Os06g0730600 Prolyl endopeptidase, Oryza sativa

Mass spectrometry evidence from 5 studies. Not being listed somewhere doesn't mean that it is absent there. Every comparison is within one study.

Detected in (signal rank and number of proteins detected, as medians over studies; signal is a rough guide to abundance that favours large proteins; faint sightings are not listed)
* shoot: no. 860 of 4300 (1 study)
* shoot (Oryza sativa with Rhizoctonia solani): no. 870 of 4300 (1 study)
* seed: no. 1600 of 6000 (1 study)
* leaf: no. 2100 of 7500 (3 studies, 1200 to 2100)
* seedling: no. 1600 of 4200 (1 study)